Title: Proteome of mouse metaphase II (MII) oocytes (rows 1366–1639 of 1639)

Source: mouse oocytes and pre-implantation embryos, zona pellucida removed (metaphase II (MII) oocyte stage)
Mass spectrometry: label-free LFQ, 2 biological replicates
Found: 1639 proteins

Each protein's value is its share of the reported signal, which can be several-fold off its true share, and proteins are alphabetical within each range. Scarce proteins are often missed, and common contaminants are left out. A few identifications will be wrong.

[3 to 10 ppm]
ATP-binding cassette sub-family F member 1 (Abcf1); Active breakpoint cluster region-related protein (Abr); Acyl-coenzyme A thioesterase 9, mitochondrial (Acot9/Acot10); Acylphosphatase-1 (Acyp1); Disintegrin and metalloproteinase domain-containing protein 10 (Adam10); Adenylosuccinate synthetase isozyme 1 (Adss1); Alkyldihydroxyacetonephosphate synthase, peroxisomal (Agps); Aldehyde dehydrogenase family 16 member A1 (Aldh16a1); Serine/threonine-protein phosphatase 6 regulatory ankyrin repeat subunit B (Ankrd44); Rho guanine nucleotide exchange factor 16 (Arhgef16); Aspartyl/asparaginyl beta-hydroxylase (Asph); Barrier-to-autointegration factor (Banf1); Calcium-binding and coiled-coil domain-containing protein 1 (Calcoco1); Calmodulin-regulated spectrin-associated protein 3 (Camsap3); 3-oxoacyl-[acyl-carrier-protein] reductase (Cbr4); Coiled-coil domain-containing protein 117 (Ccdc117); CD2-associated protein (Cd2ap); Cordon-bleu protein-like 1 (Cobll1).
COMM domain-containing protein 3 (Commd3); Coactosin-like protein (Cotl1); Cold shock domain-containing protein E1 (Csde1); Cullin-4A (Cul4a); Cytoplasmic FMR1-interacting protein 1 (Cyfip1); Aspartate--tRNA ligase, cytoplasmic (Dars1); DDRGK domain-containing protein 1 (Ddrgk1); Dihydroorotate dehydrogenase (quinone), mitochondrial (Dhodh); Endoribonuclease Dicer (Dicer1); Dual specificity protein phosphatase 14 (Dusp14); Enoyl-CoA hydratase domain-containing protein 3, mitochondrial (Echdc3); Elongation factor-like GTPase 1 (Efl1); Eukaryotic translation initiation factor 3 subunit H (Eif3h); Epidermal growth factor receptor substrate 15-like 1 (Eps15l1); Epidermal growth factor receptor kinase substrate 8 (Eps8); Extended synaptotagmin-2 (Esyt2); Protein FAM177A1 (Fam177a1); Fatty acid synthase (Fasn).
F-box only protein 30 (Fbxo30); F-box only protein 7 (Fbxo7); Farnesyl pyrophosphate synthase (Fdps); Filamin-A (Flna); Protein farnesyltransferase/geranylgeranyltransferase type-1 subunit alpha (Fnta); Focadhesin (Focad); Far upstream element-binding protein 1 (Fubp1); Stalled ribosome sensor GCN1 (Gcn1); Golgi membrane protein 1 (Golm1); Eukaryotic peptide chain release factor GTP-binding subunit ERF3B (Gspt2); Maleylacetoacetate isomerase (Gstz1); Haloacid dehalogenase-like hydrolase domain-containing protein 2 (Hdhd2); E3 ubiquitin-protein ligase HECTD3 (Hectd3); Adenosine 5'-monophosphoramidase HINT3 (Hint3); Huntingtin-interacting protein 1-related protein (Hip1r); Abasic site processing protein HMCES (Hmces); Histone PARylation factor 1 (Hpf1); GTPase HRas (Hras/Kras).
Isopentenyl-diphosphate Delta-isomerase 1 (Idi1); Inositol monophosphatase 1 (Impa1); Iron-responsive element-binding protein 2 (Ireb2); Inositol 1,4,5-trisphosphate-gated calcium channel ITPR3 (Itpr3); Lysine--tRNA ligase (Kars1); E3 ubiquitin-protein ligase KCMF1 (Kcmf1); Importin subunit alpha-4 (Kpna3); LanC-like protein 2 (Lancl2); Leucine-rich repeat-containing protein 40 (Lrrc40); Methionine--tRNA ligase, cytoplasmic (Mars1); Malonyl-CoA-acyl carrier protein transacylase, mitochondrial (Mcat); DNA replication licensing factor MCM7 (Mcm7); MTOR-associated protein MEAK7 (Meak7); Mediator of RNA polymerase II transcription subunit 20 (Med20); Menin (Men1); Methionine aminopeptidase 2 (Metap2); Melanoma inhibitory activity protein 2 (Mia2); Ubiquitin carboxyl-terminal hydrolase MINDY-3 (Mindy3).
Protein MIX23 (Mix23); Protein AF-10 (Mllt10); Malonyl-CoA decarboxylase, mitochondrial (Mlycd); Mitochondrial pyruvate carrier 2 (Mpc2); DNA mismatch repair protein Msh2 (Msh2); Mitochondrial amidoxime reducing component 2 (Mtarc2); Mitochondrial carrier homolog 1 (Mtch1); Mitochondrial fission regulator 1-like (Mtfr1l); Mitochondrial fission regulator 2 (Mtfr2); Phosphatidylinositol-3-phosphate phosphatase MTMR7 (Mtmr7); Myotubularin-related protein 9 (Mtmr9); Serine/threonine-protein kinase mTOR (Mtor); Methionine synthase (Mtr); Myosin light chain 3 (Myl3/Myl1); N-alpha-acetyltransferase 25, NatB auxiliary subunit (Naa25); N-alpha-acetyltransferase 35, NatC auxiliary subunit (Naa35); NEDD4 family-interacting protein 2 (Ndfip2); NADH dehydrogenase [ubiquinone] 1 alpha subcomplex subunit 11 (Ndufa11).
NADH dehydrogenase [ubiquinone] 1 alpha subcomplex assembly factor 4 (Ndufaf4); Ninjurin-1 (Ninj1); NOP protein chaperone 1 (Nopchap1); Nuclear receptor-binding protein (Nrbp1); N-terminal Xaa-Pro-Lys N-methyltransferase 1 (Ntmt1); Bis(5'-nucleosyl)-tetraphosphatase [asymmetrical] (Nudt2); Nucleoporin Nup37 (Nup37); Nuclear pore glycoprotein p62 (Nup62); Protein mono-ADP-ribosyltransferase PARP4 (Parp4); PEST proteolytic signal-containing nuclear protein (Pcnp); cGMP-inhibited 3',5'-cyclic phosphodiesterase 3A (Pde3a); [Pyruvate dehydrogenase (acetyl-transferring)] kinase isozyme 3, mitochondrial (Pdk3); Protein pelota homolog (Pelo); Peroxisomal ATPase PEX1 (Pex1); Plastin-3 (Pls3); Phosphomannomutase 2 (Pmm2); Protein phosphatase 1F (Ppm1f); Serine/threonine-protein phosphatase 2A 55 kDa regulatory subunit B alpha isoform (Ppp2r2a).
Protein regulator of cytokinesis 1 (Prc1); Guanine nucleotide-exchange factor SEC12 (Preb); 5'-AMP-activated protein kinase catalytic subunit alpha-1 (Prkaa1); cAMP-dependent protein kinase catalytic subunit alpha (Prkaca); cAMP-dependent protein kinase type II-alpha regulatory subunit (Prkar2a); Protein arginine N-methyltransferase 1 (Prmt1); PSME3-interacting protein (Psme3ip1); Proteasome assembly chaperone 1 (Psmg1); Prostaglandin E synthase 2 (Ptges2); Prothymosin alpha (Ptma); Peptidyl-tRNA hydrolase 2, mitochondrial (Ptrh2); Glycogen phosphorylase, brain form (Pygb); Ras-related protein Rab-32 (Rab32); DNA repair protein RAD51 homolog 1 (Rad51); RNA binding motif protein, X-linked-like-1 (Rbmxl1/Rbmx); Protein RCC2 (Rcc2); Retinol dehydrogenase 12 (Rdh12); Rapamycin-insensitive companion of mTOR (Rictor).
E3 ubiquitin-protein ligase Rnf220 (Rnf220); Ribonuclease inhibitor (Rnh1); Ribonucleoside-diphosphate reductase large subunit (Rrm1); Reticulon-4 (Rtn4); Run domain Beclin-1-interacting and cysteine-rich domain-containing protein (Rubcn); Secretory carrier-associated membrane protein 5 (Scamp5); Sec1 family domain-containing protein 2 (Scfd2); Stromal cell-derived factor 2 (Sdf2); Translocation protein SEC62 (Sec62); Selenoprotein W (Selenow); Sentrin-specific protease 8 (Senp8); Splicing factor 3B subunit 3 (Sf3b3); Amino acid transporter heavy chain SLC3A2 (Slc3a2); Structural maintenance of chromosomes protein 4 (Smc4); Spastin (Spast); Cytospin-A (Specc1l); Serine/arginine-rich splicing factor 1 (Srsf1); Translocon-associated protein subunit alpha (Ssr1).
Syntaxin-18 (Stx18); Heterogeneous nuclear ribonucleoprotein Q (Syncrip); Tax1-binding protein 3 (Tax1bp3); TBC1 domain family member 1 (Tbc1d1); Tubulin-specific chaperone C (Tbcc); Protein TCL1B3 (Tcl1b3); Tudor domain-containing protein 1 (Tdrd1); Tudor and KH domain-containing protein (Tdrkh); Threonine synthase-like 1 (Thnsl1); Transformer-2 protein homolog beta (Tra2b); Trafficking protein particle complex subunit 1 (Trappc1); Trafficking protein particle complex subunit 4 (Trappc4); CCA tRNA nucleotidyltransferase 1, mitochondrial (Trnt1); Elongation factor Ts, mitochondrial (Tsfm); Ubiquitin-conjugating enzyme E2 Z (Ube2z); E3 ubiquitin-protein ligase UBR3 (Ubr3); Ubiquitin carboxyl-terminal hydrolase isozyme L5 (Uchl5); Ubiquitin carboxyl-terminal hydrolase 46 (Usp46).
Valine--tRNA ligase (Vars1); Spermatogenesis-defective protein 39 homolog (Vipas39); WW domain-binding protein 2 (Wbp2); WD repeat-containing protein 37 (Wdr37); WD repeat domain phosphoinositide-interacting protein 2 (Wipi2); Protein archease (Zbtb8os); Zinc finger protein 57 (Zfp57); BUB3-interacting and GLEBS motif-containing protein ZNF207 (Znf207).

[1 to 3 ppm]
RAC-gamma serine/threonine-protein kinase (Akt3/Akt2); Succinate-semialdehyde dehydrogenase, mitochondrial (Aldh5a1); Rho guanine nucleotide exchange factor 39 (Arhgef39); Calmodulin-regulated spectrin-associated protein 1 (Camsap1); Cold-inducible RNA-binding protein (Cirbp); Chloride channel CLIC-like protein 1 (Clcc1); CCR4-NOT transcription complex subunit 11 (Cnot11); Conserved oligomeric Golgi complex subunit 5 (Cog5); Cytochrome c oxidase assembly protein COX16 homolog, mitochondrial (Cox16); CYFIP-related Rac1 interactor B (Cyrib); DAZ-associated protein 1 (Dazap1); L-xylulose reductase (Dcxr); Deoxyribose-phosphate aldolase (Dera); Dehydrogenase/reductase SDR family member 13 (Dhrs13); DnaJ homolog subfamily C member 10 (Dnajc10); DNA (cytosine-5)-methyltransferase 3A (Dnmt3a/Dnmt3c); Protein DOP1A (Dop1a); Dolichol-phosphate mannosyltransferase subunit 3 (Dpm3); Dual specificity protein phosphatase 12 (Dusp12); ERO1-like protein alpha (Ero1a); Exosome complex component RRP41 (Exosc4); FAS-associated death domain protein (Fadd); FAS-associated factor 1 (Faf1); Protein FAM91A1 (Fam91a1); Golgi to ER traffic protein 4 homolog (Get4); ADP-ribosylation factor-binding protein GGA3 (Gga3); Transcription initiation factor IIA subunit 2 (Gtf2a2); Porphobilinogen deaminase (Hmbs); Isochorismatase domain-containing protein 2A (Isoc2a).
Kinesin-like protein KIF2C (Kif2c); Importin subunit alpha-3 (Kpna4); Leucine-rich repeat transmembrane neuronal protein 4 (Lrrtm4); Microtubule-associated protein 1B (Map1b); Transport and Golgi organization protein 1 homolog (Mia3); Misshapen-like kinase 1 (Mink1/Tnik); N-alpha-acetyltransferase 40 (Naa40); Protein arginine methyltransferase NDUFAF7, mitochondrial (Ndufaf7); Serine/threonine-protein kinase Nek3 (Nek3); RNA cytosine C(5)-methyltransferase NSUN2 (Nsun2); ADP-ribose pyrophosphatase, mitochondrial (Nudt9); ADP-ribose glycohydrolase OARD1 (Oard1); Ubiquitin thioesterase OTUB2 (Otub2); [Pyruvate dehydrogenase (acetyl-transferring)] kinase isozyme 1, mitochondrial (Pdk1); Peroxisomal ATPase PEX6 (Pex6); Type 1 phosphatidylinositol 4,5-bisphosphate 4-phosphatase (Pip4p1); Pleckstrin (Plek); Serine/threonine-protein kinase PLK1 (Plk1); Pyridoxine-5'-phosphate oxidase (Pnpo); Protein phosphatase 1B (Ppm1b); Protein phosphatase 1 regulatory subunit 12A (Ppp1r12a); 5'-AMP-activated protein kinase subunit beta-1 (Prkab1); Proteasome activator complex subunit 4 (Psme4); Tyrosine-protein phosphatase non-receptor type 6 (Ptpn6); Solute carrier family 25 member 48 (Slc25a48); RNA polymerase II subunit A C-terminal domain phosphatase SSU72 (Ssu72); STAM-binding protein (Stambp); TBC1 domain family member 14 (Tbc1d14); Tyrosyl-DNA phosphodiesterase 1 (Tdp1).
Methylcytosine dioxygenase TET3 (Tet3); Talin-2 (Tln2); Calcium load-activated calcium channel (Tmco1); Transmembrane protein 106C (Tmem106c); Transmembrane protein 256 (Tmem256); Transportin-2 (Tnpo2); TRAF-type zinc finger domain-containing protein 1 (Trafd1); Ubiquitin conjugation factor E4 A (Ube4a); E3 UFM1-protein ligase 1 (Ufl1); Vacuolar protein-sorting-associated protein 25 (Vps25); Serine/threonine-protein kinase WNK1 (Wnk1/Wnk4); X-ray repair cross-complementing protein 5 (Xrcc5); YTH domain-containing family protein 3 (Ythdf3).

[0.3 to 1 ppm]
Multidrug resistance-associated protein 1 (Abcc1); BRISC complex subunit Abraxas 2 (Abraxas2); Rho GTPase-activating protein 28 (Arhgap28); Chitinase domain-containing protein 1 (Chid1); Cleavage and polyadenylation specificity factor subunit 6 (Cpsf6); Deleted in azoospermia-like (Dazl); Very long chain fatty acid elongase 1 (Elovl1); Separin (Espl1); Formin-2 (Fmn2); Uncharacterized protein KIAA2013 (Kiaa2013); Kynurenine--oxoglutarate transaminase 3 (Kyat3); Ligand of Numb protein X 2 (Lnx2); Membrane-bound acylglycerophosphatidylinositol O-acyltransferase MBOAT7 (Mboat7); Mediator of RNA polymerase II transcription subunit 10 (Med10); Lysosomal dipeptide transporter MFSD1 (Mfsd1); Nicotinate phosphoribosyltransferase (Naprt); NADH dehydrogenase [ubiquinone] 1 alpha subcomplex subunit 7 (Ndufa7); NADH dehydrogenase [ubiquinone] 1 alpha subcomplex assembly factor 3 (Ndufaf3); Serine/threonine-protein phosphatase 6 regulatory subunit 1 (Ppp6r1); Proline-rich protein 5-like (Prr5l); Oligoribonuclease, mitochondrial (Rexo2); SEC23-interacting protein (Sec23ip); Protein adenylyltransferase SelO, mitochondrial (Selenoo); Transcription elongation factor, mitochondrial (Tefm).
Mitochondrial import inner membrane translocase subunit Tim17-A (Timm17a); Vacuolar protein sorting-associated protein 33B (Vps33b); WASH complex subunit 2 (Washc2); Zinc finger ZZ-type and EF-hand domain-containing protein 1 (Zzef1).

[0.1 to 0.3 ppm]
Nuclear pore complex protein Nup85 (Nup85); Ubiquitin thioesterase otulin (Otulin); Inositol hexakisphosphate and diphosphoinositol-pentakisphosphate kinase 2 (Ppip5k2); Vacuolar protein sorting-associated protein 45 (Vps45).

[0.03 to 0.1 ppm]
Vacuolar protein sorting-associated protein 51 homolog (Vps51).